Title: Pseudomonas aeruginosa Probable major facilitator superfamily (MFS) transporter (PA2114)

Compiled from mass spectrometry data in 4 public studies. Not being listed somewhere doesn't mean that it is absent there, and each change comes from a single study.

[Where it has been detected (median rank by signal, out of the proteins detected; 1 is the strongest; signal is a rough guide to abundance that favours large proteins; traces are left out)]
cultured cells [rank 1700 of 3800 (4 studies, 1100 to 2800)]

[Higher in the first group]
Pseudomonas aeruginosa clinical isolate LESB58 grown in cation-adjusted Mueller-Hinton broth | carbenicillin (4 h) vs untreated 4 h control | 2x (n=4)

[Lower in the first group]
Pseudomonas aeruginosa PAO1 cells | 10 µM D3 vs DMSO | 1.9x (n=4)